# Escherichia coli xylB (Xylulose kinase) [P09099]

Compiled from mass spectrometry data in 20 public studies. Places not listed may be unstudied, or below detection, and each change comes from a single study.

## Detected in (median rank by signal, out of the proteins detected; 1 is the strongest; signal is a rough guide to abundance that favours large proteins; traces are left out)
cultured cells | #1200 of 2200 (17 studies, middle half 1100 to 1500)
biofilm | #1600 of 2400 (1 study)

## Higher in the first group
evolved K4Me1 vs K4e parental strain, in engineered formatotrophic Escherichia coli K4 strains: 2.2-fold (n=3)

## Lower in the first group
hfq deletion vs wild type, in Escherichia coli K-12 MG1655 cells grown in Gutnick minimal medium and nitrogen-starved for 24 h: 2-fold (n=3)
nitroxoline-resistant mutant M7 vs wild type, in Escherichia coli ATCC 25922 grown to early stationary phase in Mueller-Hinton broth: 1.7-fold (n=4)
lon E240K suppressor vs rnpA49 parent, both at 30 C, in Escherichia coli K-12 MG1655 cultures: 1.7-fold (n=2)
lon E240K suppressor vs rnpA49 parent, both at 40 C, in Escherichia coli K-12 MG1655 cultures: 1.5-fold (n=2)
lyophilized vs flash-frozen cell pellets before bead-beating, in cultured Escherichia coli K-12 MG1655 cells grown in LB broth: 42-fold (n=5)